**ACE2, Angiotensin-converting enzyme, Chlorocebus sabaeus [A0A0D9RQZ0]**

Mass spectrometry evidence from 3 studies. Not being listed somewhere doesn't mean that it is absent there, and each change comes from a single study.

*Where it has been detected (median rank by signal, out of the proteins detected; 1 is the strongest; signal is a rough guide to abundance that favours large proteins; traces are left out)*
- Vero E6 cells (Chlorocebus sabaeus with Severe acute respiratory syndrome coronavirus 2) [no. 2800 of 4400 (1 study)]

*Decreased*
- Vero E6 African green monkey kidney cells; SARS-CoV-2 infection (24 h) vs mock: 1.5x (n=3)

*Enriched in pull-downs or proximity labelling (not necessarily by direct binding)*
- streptavidin pull-downs of glycan-crosslinked ligand-receptor complexes from African green monkey Vero E6 cells; SARS-CoV-2 RBD-mFc pull-down vs BSA control: quantified only in RBD (n=3)